# Dmel\CG33493, Uncharacterized protein, isoform B, Drosophila melanogaster [M9PF28]

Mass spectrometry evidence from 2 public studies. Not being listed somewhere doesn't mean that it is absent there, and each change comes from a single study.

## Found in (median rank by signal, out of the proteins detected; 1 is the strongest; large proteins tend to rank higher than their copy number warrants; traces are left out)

prepupa [no. 2200 of 6900 (1 study)]
larva [no. 2400 of 5100 (2 studies, 2300 to 2500)]

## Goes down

POLγ exonuclease-deficient mtDNA mutator vs tamas wild-type control — fat body of third instar Drosophila melanogaster larvae — 2.3× (n=4)